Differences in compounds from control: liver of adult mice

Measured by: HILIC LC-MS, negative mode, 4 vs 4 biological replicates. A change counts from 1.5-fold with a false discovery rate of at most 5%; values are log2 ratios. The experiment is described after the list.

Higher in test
- Taurine  +2.5, q=0.001
- PC 32:1  +1.5, q=0.003
- Cystathionine  +1.5, q=0.04
- Hypotaurine  +1.2, q=0.02
- 3-Phenyllactic acid  +1.2, q=0.02
- LPE 16:1  +1.2, q=0.02
- NAD+  +1.1, q=0.04
- PC 36:5  +0.9, q=0.01
- N-Acetylhistidine  +0.9, q=0.01
- LPC 16:1  +0.9, q=0.02
- PI 36:4  +0.8, q=0.008
- 5-Methyluridine  +0.8, q=0.04
- Ethylmalonic acid  +0.8, q=0.02
- Galactosamine 1-phosphate  +0.8, q=0.04
- N-Acetylleucine  +0.8, q=0.02
- Indolelactic acid  +0.8, q=0.05
- Adenine  +0.7, q=0.01
- Lysine  +0.7, q=0.04

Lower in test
- Cholic acid  -4.8, q=0.02
- Ser-Asn  -2.1, q=0.02
- Ophthalmic acid  -2.1, q=0.001
- N-Acetylmethionine  -1.8, q=0.02
- Thr-His  -1.8, q=0.01
- N-Methylglutamic acid  -1.8, q=0.01
- Ser-Ser  -1.6, q=0.02
- Ser-Gly  -1.5, q=0.02
- PG 40:8  -1.5, q=0.02
- Ala-Ala  -1.4, q=0.04
- Ser-Thr  -1.2, q=0.02
- Carnosine  -1.2, q=0.04
- Indoxyl sulfate  -1.1, q=0.05
- gamma-Glutamylleucine  -1.0, q=0.02
- ADP-ribose  -1.0, q=0.04
- Phosphoethanolamine  -0.8, q=0.02
- PE 40:8  -0.8, q=0.04
- N-Acetylalanine  -0.8, q=0.02
- Phenylacetylglycine  -0.7, q=0.04

The comparison: intermittent fasting vs ad libitum feeding, in wild-type mice. Wild-type mice on intermittent fasting for three weeks were compared with mice fed ad libitum, and polar liver extracts were analysed by HILIC LC-MS in negative ion mode. The study proposes that intermittent fasting raises intestinal FGF15, a hormone that acts on the liver through beta-Klotho, and that this, together with local WNT signalling, drives hepatocyte proliferation. FGF15 is also the main feedback signal that suppresses bile acid synthesis.

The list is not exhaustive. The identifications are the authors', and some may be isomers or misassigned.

Cholic acid drops most steeply, consistent with stronger FGF15 repression of bile acid synthesis. Taurine, hypotaurine and cystathionine increase together, while ophthalmic acid and many small dipeptides, especially serine-containing ones, decrease.